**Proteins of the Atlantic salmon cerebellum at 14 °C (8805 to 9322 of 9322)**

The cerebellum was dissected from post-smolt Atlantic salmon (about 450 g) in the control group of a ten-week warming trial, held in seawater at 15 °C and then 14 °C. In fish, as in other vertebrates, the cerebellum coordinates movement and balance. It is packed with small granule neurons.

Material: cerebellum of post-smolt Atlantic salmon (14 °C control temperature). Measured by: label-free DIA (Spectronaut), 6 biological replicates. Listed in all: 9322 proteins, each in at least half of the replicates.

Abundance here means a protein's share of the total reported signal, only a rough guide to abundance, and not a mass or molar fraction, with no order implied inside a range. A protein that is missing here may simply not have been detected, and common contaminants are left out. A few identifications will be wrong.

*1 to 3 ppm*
gene_name,description
acin1,Apoptotic chromatin condensation inducer in the nucleus
add3,Gamma-adducin
adhfe1,"Hydroxyacid-oxoacid transhydrogenase, mitochondrial"
afap1l2,Actin filament-associated protein 1-like 2 isoform X1
alg9,Mannosyltransferase
anapc4,Anaphase-promoting complex subunit 4
ANC5,Anaphase-promoting complex subunit 5
ankrd13a,Ankyrin repeat domain-containing protein 13A isoform X1
ano5,Anoctamin
ap4b1,AP-4 complex subunit beta-1
ap4m1,AP-4 complex subunit mu-1
apc,Adenomatous polyposis coli protein isoform X1
aptx,Aprataxin
arfip2,Arfaptin-2 isoform X1
arid4a,AT-rich interactive domain-containing protein 4A
asphd1,Aspartate beta-hydroxylase domain-containing protein 1
astn1,Astrotactin-1 isoform X1
BAX,Apoptosis regulator BAX
c8b,Complement component C8 beta chain
ciao1b,Probable cytosolic iron-sulfur protein assembly protein ciao1-B
CND3,Condensin complex subunit 3
CNPY4,Canopy 4
CO8G,Complement component C8 gamma chain
COG8,Conserved oligomeric Golgi complex subunit 8
cssa10h7orf43,Uncharacterized protein C7orf43 homolog
dcakd,Dephospho-CoA kinase domain-containing protein
dhx35,RNA helicase
dhys,Deoxyhypusine synthase isoform X1
djc16,DnaJ homolog subfamily C member 16
dnah8,"Dynein heavy chain 8, axonemal isoform X1"
DNJB1,DnaJ homolog subfamily B member 1
dock5,Dedicator of cytokinesis protein 5 isoform X1
dolk,dolichol kinase
DPCD,Protein DPCD
dynlt1,Dynein light chain Tctex-type 1 isoform X1
elp2,Elongator complex protein 2
ENPP4,Bis(5'-adenosyl)-triphosphatase ENPP4 isoform X1
enpp5,Ectonucleotide pyrophosphatase/phosphodiesterase family member 5 isoform X1
ergic1,Endoplasmic reticulum-Golgi intermediate compartment protein
evi5,Ecotropic viral integration site 5 protein homolog isoform X1
FAM3A,FAM3A
FKB11,peptidylprolyl isomerase
ftsj3,pre-rRNA processing protein FTSJ3
gapdh,Glyceraldehyde-3-phosphate dehydrogenase
gatsl3,GATS-like protein 3
gemin8,Gem-associated protein 8
git2,ARF GTPase-activating protein GIT2 isoform X1
gjc2,Gap junction protein
GNA1,Glucosamine 6-phosphate N-acetyltransferase
GRSF1,G-rich sequence factor 1
HAX1,HCLS1-associated protein X-1
hdac4,Histone deacetylase
heatr6,HEAT repeat-containing protein 6
hnrnpul1,Heterogeneous nuclear ribonucleoprotein U-like protein 1
ift46,Intraflagellar transport protein 46 homolog
ift52,Intraflagellar transport protein 52 homolog
ikbkb,IkappaB kinase
ipo11,Importin-11
irf-3,Interferon regulatory factor 3 isoform X2
IRK11,ATP-sensitive inward rectifier potassium channel 11
ispd,D-ribitol-5-phosphate cytidylyltransferase
k0020,K0020 protein isoform X1
kank1,KN motif and ankyrin repeat domain-containing protein 1 isoform X2
kdm1b,Lysine-specific histone demethylase 1B isoform X1
kiaa0100,Protein KIAA0100 homolog isoform X1
klhdc2,Kelch domain-containing protein 2
LAMP2,Lysosomal membrane glycoprotein 2 precursor
LOC100196094,dipeptidyl-peptidase I
LOC100286553,Heterogeneous nuclear ribonucleoprotein Q isoform X1
LOC100380664,Cytoglobin-2
LOC100380732,GRB2-associated-binding protein 1 isoform X1
LOC100380781,Zona pellucida sperm-binding protein 3
LOC100380858,RCR-type E3 ubiquitin transferase
LOC106560290,UDP-N-acetylhexosamine pyrophosphorylase-like isoform X1
LOC106560312,AP2-interacting clathrin-endocytosis protein-like isoform X1
LOC106560379,GDP-L-fucose synthase
LOC106560396,Tensin-3-like
LOC106560602,Retinoic acid receptor responder protein 3-like
LOC106561308,CD44 antigen
LOC106561692,Filamin-C-like isoform X1
LOC106561962,Synaptotagmin-13-like
LOC106562158,Soluble lamin-associated protein of 75 kDa-like isoform X1
LOC106562285,Dual specificity protein phosphatase 22-A-like isoform X1
LOC106562345,Leucine-rich repeat-containing protein 49-like isoform X1
LOC106562357,Zinc finger protein 143-like isoform X1
LOC106562376,Uncharacterized protein KIAA0355-like isoform X1
LOC106563019,Tenascin-like isoform X1
LOC106563121,Patatin-like phospholipase domain-containing protein 7
LOC106563159,"Splicing factor, suppressor of white-apricot homolog isoform X1"
LOC106563395,"Trimethyllysine dioxygenase, mitochondrial"
LOC106563427,Disks large homolog 4-like isoform X1
LOC106563458,Leucine-rich repeat transmembrane protein FLRT1-like
LOC106563845,dolichyl-phosphate beta-glucosyltransferase
LOC106563910,Hephaestin-like protein 1
LOC106564110,Uncharacterized protein LOC106564110
LOC106564676,Syntaxin-8-like
LOC106564787,Heterogeneous nuclear ribonucleoprotein L-like isoform X1
LOC106564885,Beta-2-glycoprotein 1
LOC106564943,YLP motif-containing protein 1-like
LOC106565011,Protein SDE2 homolog
LOC106565072,Vesicle-associated membrane protein-associated protein B-like isoform X1
LOC106565225,V-set and transmembrane domain-containing protein 2-like protein
LOC106565346,peptidylprolyl isomerase
LOC106565378,Golgin subfamily A member 7-like
LOC106565858,Calcium/calmodulin-dependent protein kinase type 1-like isoform X1
LOC106566637,Proline-rich transmembrane protein 3-like isoform X1
LOC106566671,Tight junction protein ZO-2-like isoform X1
LOC106566686,5'-(N(7)-methylguanosine 5'-triphospho)-[mRNA] hydrolase
LOC106566833,Properdin-like
LOC106566913,UHRF1-binding protein 1-like
LOC106566996,La-related protein 4-like isoform X1
LOC106567150,"Membrane-associated guanylate kinase, WW and PDZ domain-containing protein 3-like isoform X1"
LOC106567832,RING finger protein 214-like
LOC106567954,C2 domain-containing protein 2-like
LOC106567957,Coxsackievirus and adenovirus receptor homolog
LOC106568037,Nectin-3-like protein
LOC106568093,Junction-mediating and -regulatory protein-like
LOC106568322,Protein transport protein Sec31A-like isoform X1
LOC106568354,Thrombospondin-4-B-like
LOC106568367,Adenomatous polyposis coli protein-like isoform X1
LOC106568411,Spindlin-Z-like
LOC106568432,Guanine nucleotide-binding protein subunit gamma
LOC106568622,Cytospin-A-like
LOC106568700,Chromosomal protein D1-like
LOC106568900,Lipid phosphate phosphatase-related protein type 4-like isoform X1
LOC106568934,Retinol-binding protein 1-like isoform X2
LOC106569045,25-hydroxycholesterol 7-alpha-hydroxylase
LOC106569175,Proteasome subunit alpha type
LOC106569194,Dipeptidyl aminopeptidase-like protein 6 isoform X1
LOC106569301,Metal transporter
LOC106569368,Uncharacterized protein LOC106569368 isoform X1
LOC106569577,"Phosphatidylinositol-4,5-bisphosphate 4-phosphatase"
LOC106569683,Mitochondrial coenzyme A transporter SLC25A42
LOC106569883,Synaptotagmin-11-like
LOC106569910,GA-binding protein subunit beta-1-like isoform X1
LOC106570026,Elongin-A
LOC106570116,26S proteasome non-ATPase regulatory subunit 4
LOC106570128,Apolipoprotein Eb-like
LOC106570191,Ras/Rap GTPase-activating protein SynGAP-like isoform X1
LOC106570198,Transcriptional repressor p66-beta-like isoform X1
LOC106570208,A-kinase anchor protein 9-like isoform X1
LOC106570585,Rap guanine nucleotide exchange factor 5-like
LOC106570622,CD5 antigen-like isoform X1
LOC106570655,"Alpha-1,3-mannosyl-glycoprotein 2-beta-N-acetylglucosaminyltransferase"
LOC106570817,Amyloid beta A4 precursor protein-binding family A member 1-like
LOC106570873,Sonic hedgehog protein-like
LOC106570918,Sorting nexin-18-like isoform X1
LOC106570968,PH-interacting protein-like
LOC106571353,protein-tyrosine-phosphatase
LOC106571391,Afadin-like isoform X1
LOC106571417,Transcription factor HIVEP2-like
LOC106571478,Fasciculation and elongation protein zeta-2-like isoform X1
LOC106571494,Protein SOGA3-like
LOC106572045,Properdin-like
LOC106572152,N-terminal EF-hand calcium-binding protein 1-like
LOC106572256,Protein SOGA1-like isoform X1
LOC106572422,Protein Ycf2-like isoform X1
LOC106572548,"Membrane-associated guanylate kinase, WW and PDZ domain-containing protein 3-like isoform X1"
LOC106572662,Low-density lipoprotein receptor-related protein 1-like
LOC106572752,Copine-9-like isoform X1
LOC106572805,Copine-5-like
LOC106572931,DEP domain-containing mTOR-interacting protein-like
LOC106573054,Collagen alpha-1(XIV) chain-like
LOC106573098,SH3 and multiple ankyrin repeat domains protein 2-like
LOC106573130,TBC1 domain family member 15-like
LOC106573688,Gigaxonin-like isoform X1
LOC106573693,Zinc finger CCCH domain-containing protein 18-like isoform X1
LOC106574088,Leucine-rich repeat-containing protein 15-like
LOC106574153,protein-tyrosine-phosphatase
LOC106574255,Integral membrane protein 2
LOC106574387,Zinc finger protein 687-like isoform X1
LOC106574532,Autophagy-related protein 9
LOC106574627,Rho guanine nucleotide exchange factor 7-like isoform X3
LOC106574687,Uncharacterized protein LOC106574687 isoform X1
LOC106574811,E3 ubiquitin-protein ligase HECW2-like
LOC106574911,Multiple epidermal growth factor-like domains protein 8
LOC106575142,Ras-associated and pleckstrin homology domains-containing protein 1-like
LOC106575466,TRAF2 and NCK-interacting protein kinase-like
LOC106575628,Angio-associated migratory cell protein-like
LOC106575984,Proton myo-inositol cotransporter-like
LOC106576281,phenylalanine 4-monooxygenase
LOC106576316,PRKC apoptosis WT1 regulator protein-like isoform X1
LOC106576445,Apoptotic protease-activating factor 1-like isoform X1
LOC106576597,ATP-binding cassette sub-family C member 9-like
LOC106576725,Cullin-9-like isoform X1
LOC106576796,Cytoplasmic polyadenylation element-binding protein 3-like isoform X1
LOC106576823,Proto-oncogene tyrosine-protein kinase receptor Ret
LOC106576862,Prominin-1-A-like
LOC106576884,Actin-binding LIM protein 1-like isoform X1
LOC106576946,Baculoviral IAP repeat-containing protein 6-like isoform X1
LOC106576956,Nuclear valosin-containing protein-like
LOC106577792,"39S ribosomal protein L52, mitochondrial"
LOC106577925,"Phosphatidylinositol-3,5-bisphosphate 3-phosphatase"
LOC106578047,Phosphatidylinositol-binding clathrin assembly protein-like isoform X1
LOC106578459,Catenin delta-2-like
LOC106578486,ATP-binding cassette sub-family D member 3-like
LOC106578549,MAGUK p55 subfamily member 7-like isoform X1
LOC106578665,Protein scribble homolog isoform X1
LOC106578672,Uncharacterized protein isoform X1
LOC106578778,Spastin-like isoform X1
LOC106579373,Transporter
LOC106579471,Ribosomal protein S6 kinase
LOC106579798,Potassium channel subfamily T member 1-like
LOC106579799,Somatostatin-1A
LOC106579835,inositol-polyphosphate 5-phosphatase
LOC106579946,Ankyrin repeat domain-containing protein 11-like
LOC106580186,Ataxin-2-like isoform X1
LOC106580444,Calsenilin-like isoform X1
LOC106581020,Serine protease K12H4.7
LOC106581110,Vasodilator-stimulated phosphoprotein-like
LOC106581149,Protein turtle homolog B-like isoform X1
LOC106581170,Reticulon-4 receptor-like 1
LOC106581410,Protein NLRC3-like isoform X1
LOC106581415,Metabotropic glutamate receptor 5-like isoform X3
LOC106581857,Uncharacterized protein LOC106581857 isoform X1
LOC106581859,Integrin beta
LOC106582002,Papilin-like
LOC106582171,A-kinase anchor protein 11-like isoform X2
LOC106582230,Arylsulfatase D-like isoform X1
LOC106582256,Traf2 and NCK-interacting protein kinase-like isoform X1
LOC106582452,"FERM, RhoGEF and pleckstrin domain-containing protein 1-like isoform X1"
LOC106582460,Disintegrin and metalloproteinase domain-containing protein 23-like isoform X1
LOC106582499,Lipolysis-stimulated lipoprotein receptor-like
LOC106582664,Kinesin heavy chain isoform 5A-like
LOC106582829,Parathymosin-like
LOC106583106,Claudin
LOC106583111,Cyclin-dependent kinase 18-like
LOC106583131,Calmodulin-binding transcription activator 1-like isoform X1
LOC106583242,phosphoinositide 5-phosphatase
LOC106583261,cathepsin X
LOC106583287,"Arf-GAP with GTPase, ANK repeat and PH domain-containing protein 1-like isoform X1"
LOC106583529,Protein polybromo-1-like isoform X1
LOC106583720,Podocalyxin-like protein 2 isoform X1
LOC106583805,Mimecan-like
LOC106583849,Adhesive plaque matrix protein-like
LOC106583887,Protein dopey-1-like isoform X1
LOC106584054,Histone-binding protein N1/N2-like isoform X1
LOC106584197,Rho GTPase-activating protein 39-like isoform X1
LOC106584283,Ras-specific guanine nucleotide-releasing factor RalGPS2-like isoform X1
LOC106584382,"alpha-1,2-Mannosidase"
LOC106584527,Ferritin
LOC106584753,Anoctamin
LOC106585011,Inactive tyrosine-protein kinase 7-like
LOC106585118,Vesicle-associated membrane protein 8-like isoform X2
LOC106585442,Adhesion G-protein coupled receptor D2-like isoform X1
LOC106585543,GTPase-activating protein and VPS9 domain-containing protein 1-like isoform X1
LOC106585545,Apical junction component 1 homolog
LOC106585600,glutamine--fructose-6-phosphate transaminase (isomerizing)
LOC106586120,Histone deacetylase
LOC106586130,"Sterol 26-hydroxylase, mitochondrial-like"
LOC106586252,Oxysterol-binding protein
LOC106586504,"Neuroligin-4, X-linked-like isoform X1"
LOC106586764,Transcription factor
LOC106586912,Integrin alpha-V-like
LOC106587063,Transporter
LOC106587150,MTSS1-like protein isoform X1
LOC106587351,PH domain leucine-rich repeat-containing protein phosphatase 2-like isoform X1
LOC106587413,Inactive serine/threonine-protein kinase VRK3-like
LOC106587569,Glucose-6-phosphate isomerase
LOC106587948,Tumor protein p53-inducible protein 11
LOC106588003,Actin cytoskeleton-regulatory complex protein PAN1-like isoform X1
LOC106588117,WD repeat-containing protein 59-like isoform X1
LOC106588568,Lanosterol 14-alpha demethylase isoform X1
LOC106588845,Chromobox protein homolog 3-like isoform X1
LOC106588893,Tubulointerstitial nephritis antigen-like
LOC106589502,Protein outspread-like isoform X1
LOC106589518,ER lumen protein-retaining receptor
LOC106589521,DNA-directed RNA polymerase III subunit RPC5-like
LOC106589645,Rho GTPase-activating protein 12-like isoform X1
LOC106590152,Regulator of G-protein signaling 20-like
LOC106590417,RanBP-type and C3HC4-type zinc finger-containing protein 1
LOC106590440,"Mycophenolic acid acyl-glucuronide esterase, mitochondrial-like"
LOC106590504,Thyroid hormone receptor-associated protein 3-like
LOC106590586,Uncharacterized protein LOC106590586
LOC106591176,Metal transporter
LOC106591405,Ryanodine receptor 2-like
LOC106591558,Ryanodine receptor 2-like
LOC106591821,Heterogeneous nuclear ribonucleoprotein U-like protein 1
LOC106591902,Ras-associated and pleckstrin homology domains-containing protein 1-like
LOC106592334,Lipoma-preferred partner homolog
LOC106592921,Uncharacterized protein LOC106592921
LOC106593633,Dynactin subunit 1-like
LOC106594571,Epidermal growth factor receptor kinase substrate 8-like
LOC106594836,Uncharacterized protein LOC106594836
LOC106596771,protein-tyrosine-phosphatase
LOC106598107,Probable G-protein coupled receptor 158
LOC106598838,Vesicle-trafficking protein SEC22b-B-like
LOC106599680,Zinc finger protein 521-like isoform X1
LOC106599889,"5-beta-cholestane-3-alpha,7-alpha-diol 12-alpha-hydroxylase-like"
LOC106600127,Tensin-1-like
LOC106600218,Protein-glutamine gamma-glutamyltransferase K-like
LOC106600822,Rap guanine nucleotide exchange factor-like 1 isoform X1
LOC106601165,Myosin-10-like
LOC106601200,RNA helicase
LOC106601224,ADP-ribosylation factor-binding protein GGA1-like
LOC106601402,Cytoglobin-2-like
LOC106602443,Nesprin-3-like
LOC106603068,Serine/arginine repetitive matrix protein 1-like isoform X1
LOC106603359,RING finger protein 214-like isoform X1
LOC106603407,Pancreatic secretory granule membrane major glycoprotein GP2-like isoform X1
LOC106603443,Syntaxin-binding protein 5-like isoform X1
LOC106603495,Dehydrogenase/reductase SDR family member 11-like
LOC106603631,Myb-binding protein 1A-like protein
LOC106603666,Roundabout homolog 3-like isoform X1
LOC106603685,Tripartite motif-containing protein 16-like
LOC106603698,Protein phosphatase 1 regulatory subunit 14A-like
LOC106603968,La-related protein 1-like isoform X1
LOC106604435,Cullin-4B-like isoform X1
LOC106604453,Protein diaphanous homolog 2-like
LOC106604473,Rab11 family-interacting protein 5-like isoform X1
LOC106604714,Protein FAM45A
LOC106604826,Dedicator of cytokinesis protein 2-like
LOC106604853,Carnosine synthase 1-like isoform X1
LOC106604912,Ras-GEF domain-containing family member 1C-like
LOC106605532,Protein LYRIC-like isoform X1
LOC106605762,Cdc42 effector protein 5
LOC106605771,Uncharacterized protein LOC106605771 isoform X1
LOC106606197,Actin-related protein 2/3 complex subunit
LOC106606645,Transcription factor SPT20 homolog
LOC106606701,L-methionine (R)-S-oxide reductase
LOC106607247,Rho GTPase-activating protein 23-like isoform X1
LOC106607465,ABI gene family member 3-like isoform X1
LOC106607874,CD2-associated protein-like isoform X1
LOC106608040,Phosphoinositide phospholipase C
LOC106608153,Signal-induced proliferation-associated 1-like protein 1
LOC106608280,Signal-induced proliferation-associated 1-like protein 1
LOC106608406,RNA methyltransferase
LOC106608819,Telomerase Cajal body protein 1-like
LOC106608945,Probable N-acetyltransferase 16
LOC106609106,Cysteine-rich with EGF-like domain protein 2 isoform X1
LOC106609571,Staphylococcal nuclease domain-containing protein 1-like
LOC106610178,Lipopolysaccharide-responsive and beige-like anchor protein
LOC106610511,Neurabin-2-like
LOC106610597,WD repeat-containing protein 43-like
LOC106610673,Leucine zipper protein 1-like isoform X1
LOC106610674,Lysine-specific histone demethylase
LOC106610750,Conserved oligomeric Golgi complex subunit 2
LOC106610756,Rab3 GTPase-activating protein non-catalytic subunit-like isoform X1
LOC106610806,UDP-glucose 4-epimerase
LOC106611142,Transmembrane protein 87A-like
LOC106611281,ELM2 and SANT domain-containing protein 1-like
LOC106611598,Ribosome-binding protein 1-like isoform X1
LOC106611946,glutamine--fructose-6-phosphate transaminase (isomerizing)
LOC106612208,FERM and PDZ domain-containing protein 3-like isoform X1
LOC106612582,Vitamin K-dependent protein S-like isoform X1
LOC106612886,DCN1-like protein
LOC106613038,Pre-rRNA-processing protein TSR1 homolog
LOC106613072,Serpin H1-like
LOC106613214,Cytoplasmic dynein 2 heavy chain 1-like
LOC106613973,Methyltransferase-like protein 13 isoform X1
lyric,LYRIC protein isoform X1
map7d1,MAP7 domain-containing protein 1 isoform X1
mapk8ip3,C-Jun-amino-terminal kinase-interacting protein 3 isoform X1
mark3,non-specific serine/threonine protein kinase
mcam,Cell surface glycoprotein MUC18 isoform X1
med4,Mediator of RNA polymerase II transcription subunit 4
MPH6,M-phase phosphoprotein 6
mpp1,55 kDa erythrocyte membrane protein
mrpl10,"39S ribosomal protein L10, mitochondrial"
myd88,Myeloid differentiation primary response protein MyD88
naglu,Alpha-N-acetylglucosaminidase isoform X1
ncdn,Neurochondrin
NDOR1,NADPH-dependent diflavin oxidoreductase 1
nfatc2ip,NFATC2-interacting protein
NOG1,Nucleolar GTP-binding protein 1
nol8,Nucleolar protein 8 isoform X1
nrsn1,Neurensin-1
ostf1,Osteoclast-stimulating factor 1 isoform X1
PGDH,15-hydroxyprostaglandin dehydrogenase
PHOP1,Probable phosphatase phospho1
PHS1,Very-long-chain (3R)-3-hydroxyacyl-CoA dehydratase
pit-1,POU domain protein
PLAK,Junction plakoglobin
ppp1r37,Protein phosphatase 1 regulatory subunit 37 isoform X1
prex2,"Phosphatidylinositol 3,4,5-trisphosphate-dependent Rac exchanger 2 protein"
PSN2,Presenilin
ptprn2,Receptor-type tyrosine-protein phosphatase N2 isoform X1
rabepk,Rab9 effector protein with kelch motifs
rai14,Ankycorbin isoform X1
RAYL,GTP-binding protein RAY-like
RB24B,RNA-binding protein 24-B
rbm26,RNA-binding protein 26
rhog,Rho-related GTP-binding protein RhoG isoform X1
RT14,"28S ribosomal protein S14, mitochondrial"
RT63,Mitochondrial ribosomal protein 63
rundc3a,RUN domain-containing protein 3A
S6A13,Transporter
sepp1,Selenoprotein P
SMN1,Survival motor neuron protein 1
SMS1A,Somatostatin-1A
snx9,Sorting nexin
stk25,Serine/threonine-protein kinase 25 isoform X1
TAF8,Transcription initiation factor TFIID subunit 8
tbkbp1,TANK-binding kinase 1-binding protein 1
THYN1,Thymocyte nuclear protein 1
tmem169,Transmembrane protein 169
tmem223,Transmembrane protein 223
trip4,Activating signal cointegrator 1
TSN7,Tetraspanin
ttc14,Tetratricopeptide repeat protein 14 isoform X1
UD2A2,UDP-glucuronosyltransferase
use1,Vesicle transport protein USE1
utp20,Small subunit processome component 20 homolog
utp3,Something about silencing protein 10 isoform X1
vamp4,Vesicle-associated membrane protein 4 isoform X1
wbscr22,Probable 18S rRNA (Guanine-N(7))-methyltransferase
wdr74,WD repeat-containing protein 74
wdr75,WD repeat-containing protein 75 isoform X1
zc3h11a,Zinc finger CCCH domain-containing protein 11A
znf622,Zinc finger protein 622 isoform X1

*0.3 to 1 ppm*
gene,description
ablim3,Actin-binding LIM protein 3 isoform X1
bbs1,Bardet-Biedl syndrome 1 protein isoform X1
CART,Cocaine- and amphetamine-regulated transcript precursor
ccd22,Coiled-coil domain-containing protein 22
cdh4,Cadherin-4 isoform X1
CRF1,Corticoliberin-1
cssa03h7orf25,UPF0415 protein C7orf25 homolog
cssa13hxorf56,STING ER exit protein
DAL1A,Death-associated protein-like 1
ERG19,Diphosphomevalonate decarboxylase
GOLM1,Golgi membrane protein 1
HEXIM,HEXIM
LIPS,Hormone-sensitive lipase
LOC100195537,Nucleolin isoform X1
LOC100196092,BTB/POZ domain-containing adapter for CUL3-mediated RhoA degradation protein 3
LOC100286703,DnaJ homolog subfamily A member 2
LOC100380741,Protein kinase C-binding protein NELL2
LOC106561393,Thromboxane-A synthase-like
LOC106562092,Nuclear factor of activated T-cells 5-like isoform X1
LOC106562777,Unconventional myosin-IXa-like
LOC106563577,Coiled-coil domain-containing protein 82-like
LOC106564685,Myosin-9-like isoform X1
LOC106565831,EGF domain-specific O-linked N-acetylglucosamine transferase-like
LOC106566194,SWI/SNF-related matrix-associated actin-dependent regulator of chromatin subfamily D member 1 isoform X1
LOC106566335,Uncharacterized protein LOC106566335
LOC106566344,Interleukin-1 receptor-associated kinase 1-like isoform X1
LOC106566616,non-specific serine/threonine protein kinase
LOC106566874,RING-type E3 ubiquitin transferase
LOC106567114,"Nuclear factor of activated T-cells, cytoplasmic 2-like isoform X1"
LOC106569475,Abhydrolase domain-containing protein 4-like isoform X1
LOC106571313,Ribosome production factor 2 homolog
LOC106571656,Peptidyl-glycine alpha-amidating monooxygenase B-like
LOC106572063,Contactin-4-like isoform X1
LOC106574128,Acyl-CoA dehydrogenase family member 10-like
LOC106574695,Serine/threonine-protein kinase 11-interacting protein
LOC106575532,Zinc finger protein 239-like isoform X1
LOC106576430,Cytoskeleton-associated protein 4-like
LOC106577176,Uncharacterized protein KIAA1841-like
LOC106577628,Thyroid receptor-interacting protein 6-like
LOC106579150,Serine/threonine-protein kinase tousled-like 2 isoform X1
LOC106579186,Myosin phosphatase Rho-interacting protein-like
LOC106579350,Wilms tumor protein 1-interacting protein-like isoform X1
LOC106579837,Vinexin-like isoform X1
LOC106580809,Neuromodulin
LOC106582087,"alpha-1,2-Mannosidase"
LOC106584146,BMP/retinoic acid-inducible neural-specific protein 3-like
LOC106584470,SRSF protein kinase 2-like isoform X2
LOC106584731,Amyloid beta A4 precursor protein-binding family A member 1-like
LOC106585212,Neural proliferation differentiation and control protein 1-like
LOC106585233,F-box only protein 21-like isoform X1
LOC106585418,Prostaglandin G/H synthase 1-like
LOC106585713,Cytoplasmic phosphatidylinositol transfer protein 1-like isoform X1
LOC106586953,Mitochondrial glycine transporter
LOC106587086,Tetraspanin
LOC106589639,Protein TANC2-like isoform X1
LOC106590389,Corticoliberin-1-like
LOC106592113,Little elongation complex subunit 2-like
LOC106592810,Basement membrane-specific heparan sulfate proteoglycan core protein-like
LOC106593404,Non-syndromic hearing impairment protein 5 homolog
LOC106595658,Kalirin-like
LOC106595774,Protein kinase C-like 2
LOC106598981,Huntingtin-like
LOC106599575,5'-3' exoribonuclease 1
LOC106602375,WD repeat-containing protein 17-like
LOC106604788,Testican-1-like isoform X1
LOC106606110,Zinc fingers and homeoboxes protein 2-like
LOC106607748,Low-density lipoprotein receptor-related protein 11-like isoform X1
LOC106609540,Ankyrin repeat and sterile alpha motif domain-containing protein 1B-like
LOC106609911,Pleiotropic regulator 1-like
LOC106609954,E3 ubiquitin-protein ligase ZFP91-like isoform X1
LOC106611037,Tetratricopeptide repeat protein 8-like isoform X1
LOC106611522,C1GALT1-specific chaperone 1-like
LOC106611760,Atlastin-3-like isoform X1
LOC106612036,"Calcium uptake protein 3, mitochondrial-like isoform X1"
LOC106612602,Calpain-9-like isoform X1
LOC106613666,Unconventional myosin-IXb-like isoform X1
mfap2,Microfibrillar-associated protein 2 isoform X1
MLKL,Mixed lineage kinase domain-like protein
mtss1,Metastasis suppressor protein 1 isoform X1
panx1,Pannexin
PKZ,DsRNA activated Z-DNA binding protein kinase
polr3a,DNA-directed RNA polymerase subunit
RBM19,Probable RNA-binding protein 19
UPP,Uracil phosphoribosyltransferase
usp12,Ubiquitin carboxyl-terminal hydrolase 12

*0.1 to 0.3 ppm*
gene,name
acbd5,Acyl-CoA-binding domain-containing protein 5
LOC100286414,Fibromodulin
LOC106565569,RNA-binding protein 5-like isoform X1
LOC106568712,ADP-dependent glucokinase-like
LOC106576357,Zinc finger protein 629-like isoform X1
LOC106576628,Serine/threonine-protein kinase WNK4-like
LOC106579183,Ubiquitin carboxyl-terminal hydrolase 31-like isoform X1
LOC106583121,Ethanolamine kinase 1-like
LOC106590685,Zinc finger protein ZIC 4-like
LOC106591049,"Phosphatidylinositol 3,4,5-trisphosphate 5-phosphatase 2A-like"
LOC106592812,Protein GPR108-like isoform X1
LOC106595727,Serine/threonine-protein kinase WNK1-like
LOC106602550,Uncharacterized protein isoform X1
LOC106604185,Probable E3 ubiquitin-protein ligase MID2 isoform X1
LOC106604273,Rho guanine nucleotide exchange factor 9-like
LOC106611235,Complement component C1q receptor-like
prkaa1,Acetyl-CoA carboxylase kinase
ssfa2,Sperm-specific antigen 2 isoform X1

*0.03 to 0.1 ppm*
gene,protein
LOC106585522,E1A-binding protein p400-like isoform X1
LOC106594001,Zinc finger protein 883-like isoform X2

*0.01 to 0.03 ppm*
gene,protein
LOC106575406,Unconventional myosin-X-like

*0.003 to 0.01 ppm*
gene_name,protein_name
LOC106578757,Zinc finger MIZ domain-containing protein 1-like

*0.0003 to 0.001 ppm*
gene,description
LOC106577049,Serine protease HTRA1A-like